## Plpp3 – Phospholipid phosphatase 3, Rattus norvegicus

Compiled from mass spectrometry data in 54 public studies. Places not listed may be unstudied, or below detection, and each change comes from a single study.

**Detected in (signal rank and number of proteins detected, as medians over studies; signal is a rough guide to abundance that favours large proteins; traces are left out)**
cerebellum molecular layer — no. 640 of 5100 (1 study)
glomerulus — no. 710 of 6200 (1 study)
cerebral cortex — no. 580 of 3900 (1 study)
medial amygdala — no. 770 of 4500 (1 study)
cerebellar white matter — no. 950 of 4900 (1 study)
lung — no. 1000 of 5100 (3 studies, 870 to 1900)
trigeminal ganglion — no. 1100 of 4800 (1 study)
nucleus accumbens — no. 1300 of 5900 (2 studies, 950 to 1600)
kidney tubules — no. 1300 of 5900 (1 study)
medial prefrontal cortex — no. 1200 of 4500 (1 study)
hippocampus — no. 1200 of 4600 (8 studies, middle half 910 to 1400)
brain — no. 1200 of 3300 (7 studies, 520 to 1900)
lateral septum — no. 1300 of 3800 (1 study)
spinal cord — no. 1600 of 5500 (4 studies, 360 to 3900)
biotube graft — no. 870 of 1600 (1 study)
neocortex — no. 1300 of 3300 (1 study)
heart — no. 1800 of 5500 (4 studies, 1400 to 2800)
frontal cortex — no. 1800 of 5800 (2 studies, 1500 to 2200)
oligodendrocyte precursor cells — no. 1400 of 3400 (1 study)
heart left ventricle — no. 1500 of 3400 (3 studies, 1000 to 2000)
spleen — no. 1400 of 2600 (1 study)
kidney — no. 1700 of 4000 (6 studies, 1200 to 3200)
liver — no. 1500 of 3100 (6 studies, 1400 to 2600)
astrocytes — no. 1700 of 3700 (1 study)
testis — no. 1900 of 2900 (1 study)
cortical neurons — no. 2700 of 4700 (1 study)
submandibular gland — no. 2700 of 4700 (1 study)
heart primordium — no. 3600 of 7200 (1 study)
left ventricle — no. 3300 of 5400 (1 study)
neurointermediate lobe of pituitary — no. 3900 of 7000 (1 study)
bone marrow mesenchymal stromal cells — no. 4000 of 7300 (1 study)
primitive heart tube — no. 4800 of 7100 (1 study)

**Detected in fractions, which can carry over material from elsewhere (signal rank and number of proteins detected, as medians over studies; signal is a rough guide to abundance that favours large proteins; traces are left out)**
striatum, membranes — no. 540 of 2400 (1 study)
prefrontal cortex, synaptosomes — no. 490 of 1800 (1 study)
frontal cortex, synaptosomes — no. 1000 of 6700 (1 study)
hippocampus, synaptoneurosomes — no. 800 of 3800 (1 study)
liver, microsomes — no. 1600 of 5400 (1 study)

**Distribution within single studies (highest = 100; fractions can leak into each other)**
brain 100, lung 36, kidney 21, heart 15, down to testis 8
lung 100, kidney 60, testis 13
microvascular fragment spheroids 100, angiotumoroids 56, tumor cell spheroids 8

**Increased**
angiotumoroid (tumor cells plus microvascular fragments) vs tumor cell spheroid, in angiotumoroids of primary rat breast tumor cells co-cultured with adipose-derived microvascular fragments in low-attachment culture vs spheroids of primary rat breast tumor cells grown in low-attachment culture: 5.2x (n=4)

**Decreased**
angiotumoroid (tumor cells plus microvascular fragments) vs microvascular fragment spheroid, in angiotumoroids of primary rat breast tumor cells co-cultured with adipose-derived microvascular fragments in low-attachment culture vs spheroids of rat adipose-derived microvascular fragments grown in low-attachment culture: 1.7x (n=4)
Tbx18 transduction vs GFP transduction, in neonatal rat ventricular myocytes in culture: 1.4x (n=5)

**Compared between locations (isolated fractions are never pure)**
brain vs liver, in Rattus norvegicus: quantified only in brain (n=3)
tubules vs glomeruli, after ex vivo perifusion, in Rattus norvegicus: 2.7x lower (n=3)
left atrium vs left ventricle, in heart tissue of rats: 1.7x lower (n=3)
liver vs brain, in Rattus norvegicus: 8.3x lower (n=8, technical repeats)
lung vs kidney, in Rattus norvegicus: 1.5x higher (n=4)